Glycine max LOC100781246 – Pectin acetylesterase [I1MMH5]

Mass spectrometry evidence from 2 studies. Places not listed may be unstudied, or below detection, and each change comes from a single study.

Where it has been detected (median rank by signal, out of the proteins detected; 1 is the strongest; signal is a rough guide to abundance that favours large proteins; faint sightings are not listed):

* root | no. 840 of 5500 (1 study)
* radicle | no. 1100 of 3100 (1 study)

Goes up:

* flooding (2 days) vs non-flooded, in wild type, in roots including hypocotyl of 4-day-old soybean seedlings, cultivar Enrei: 1.8x (n=3)